**LOC_Os11g04980 (Long-chain-fatty-acid--CoA ligase) in Oryza sativa**

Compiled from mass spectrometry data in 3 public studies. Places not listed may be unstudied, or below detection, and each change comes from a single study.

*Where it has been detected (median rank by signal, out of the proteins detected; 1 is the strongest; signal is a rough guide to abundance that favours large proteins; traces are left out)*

• leaf (Oryza sativa with Magnaporthe oryzae) [rank 950 of 2300 (1 study)]
• leaf [rank 2600 of 4500 (2 studies, 1900 to 3200)]
• shoot [rank 2800 of 4300 (1 study)]
• shoot (Oryza sativa with Rhizoctonia solani) [rank 2800 of 4300 (1 study)]